== Small molecules identified in pooled tissues of Clematis chinensis ==

Clematis chinensis is a woody climbing vine in the buttercup family (Ranunculaceae), and its roots are used in traditional Chinese medicine. Material from several tissues of the plant was profiled by liquid chromatography with tandem mass spectrometry. Compounds were named by matching their fragment spectra against reference libraries, which identifies only a fraction of what a plant contains.

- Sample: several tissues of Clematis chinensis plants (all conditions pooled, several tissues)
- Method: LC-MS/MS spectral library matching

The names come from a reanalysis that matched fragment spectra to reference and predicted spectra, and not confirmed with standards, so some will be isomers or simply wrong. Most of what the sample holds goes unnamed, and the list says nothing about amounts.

- 3'-AMP
- 3-O-Feruloylquinic acid
- 3-O-Methylquercetin
- 3-Phenyllactic acid
- 4-Acetamidobutanoic acid
- 4-Hydroxybenzoic acid
- 4-Oxododecanedioic acid
- 5'-Methylthioadenosine
- Adenine
- Arginine
- Aspartic acid
- Azelaic acid
- Caffeoylquinic acid
- Caftaric acid
- Chicoric acid
- Chlorogenic acid
- Choline
- Citramalic acid
- Citric acid
- Coumaroylagmatine
- Cryptochlorogenic acid
- Dehydroascorbic acid
- Epigallocatechin
- Feruloyl malate
- FMN
- Glutamic acid
- Glutamine
- Glyceric acid
- Glycerophosphocholine
- Guanosine
- Histamine
- Indole-3-carboxylic acid
- Jasmonic acid
- Methyl ferulate
- Mucic acid
- N-Acetylphenylalanine
- N-Acetyltryptophan
- Nicotinamide riboside
- Norepinephrine
- Pantothenic acid
- Phenylalanine
- Phloretin
- Phosphocholine
- Pinocembrin
- Pinoresinol
- Quinic acid
- Riboflavin
- Sebacic acid
- Secoisolariciresinol
- Sinapaldehyde
- Sinapic acid
- Suberic acid
- Tartaric acid
- Threonic acid
- Tryptophan

Hydroxycinnamic acid conjugates are prominent, including chlorogenic, cryptochlorogenic and feruloylquinic acids along with feruloyl malate, alongside the lignans pinoresinol and secoisolariciresinol. Medium-chain dicarboxylic acids such as azelaic, suberic and sebacic acid also appear. Because the tissues were pooled, no compound can be assigned to a particular organ, and library matches without authentic standards can confuse closely related isomers.